uvrB (UvrABC system protein B) in Staphylococcus aureus [A0A0H2XGZ8]

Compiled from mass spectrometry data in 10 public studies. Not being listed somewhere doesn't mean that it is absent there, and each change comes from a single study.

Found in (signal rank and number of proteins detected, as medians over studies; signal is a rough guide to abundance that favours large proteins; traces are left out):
• cultured cells; no. 470 of 1300 (10 studies, middle half 420 to 610)

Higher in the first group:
• 16 h vs 3 h of growth, in cells of Staphylococcus aureus USA300 LAC grown in TSB: 2.1x (n=4)
• growth on bovine serum vs growth on BHI, in Staphylococcus aureus JE2 (MRSA) cultures grown on agar: 1.7x (n=5)
• growth in milk vs growth on BHI, in Staphylococcus aureus JE2 (MRSA) cultures grown on agar: 1.6x (n=5)

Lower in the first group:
• nanopillar surface NW-850-5 vs smooth titanium control surface, in Staphylococcus aureus Newman cells recovered from titanium discs after 24 h: 1.4x (n=3)
• 500 µM 2,2-dipyridyl (6 h) vs untreated, in Staphylococcus aureus USA300 LAC wild-type cells grown in TSB: 1.8x (n=3)